== Pseudomonas aeruginosa PA1075 DUF2288 domain-containing protein ==

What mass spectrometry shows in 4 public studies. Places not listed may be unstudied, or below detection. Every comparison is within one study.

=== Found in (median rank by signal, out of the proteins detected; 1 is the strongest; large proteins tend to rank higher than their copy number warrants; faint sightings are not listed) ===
- cultured cells [#2100 of 3300 (4 studies, 1700 to 2900)]

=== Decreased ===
- Pseudomonas aeruginosa clinical isolate LESB58 grown in cation-adjusted Mueller-Hinton broth; piperacillin (4 h) vs untreated 4 h control: 1.5× (n=4)
- Pseudomonas aeruginosa cultured in LB medium to early stationary phase; oxaborole-resistant mutant 5 vs wild type: 2.2× (n=4)
- Pseudomonas aeruginosa cultured in LB medium to early stationary phase; oxaborole-resistant mutant 7 vs wild type: 2.3× (n=4)
- Pseudomonas aeruginosa cultured in LB medium to early stationary phase; oxaborole-resistant mutant 10 vs wild type: 2.7× (n=4)
- Pseudomonas aeruginosa cultured in LB medium to early stationary phase; oxaborole-resistant mutant 11 vs wild type: 2.2× (n=4)